# tcn2 (Transcobalamin II), Danio rerio

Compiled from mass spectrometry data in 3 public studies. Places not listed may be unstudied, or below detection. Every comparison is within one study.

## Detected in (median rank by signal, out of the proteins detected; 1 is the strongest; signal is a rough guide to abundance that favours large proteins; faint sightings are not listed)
embryo [no. 1100 of 3800 (1 study)]
atrium [no. 2400 of 5300 (1 study)]
ventricle [no. 2600 of 5000 (1 study)]
larval trunk [no. 3300 of 5700 (1 study)]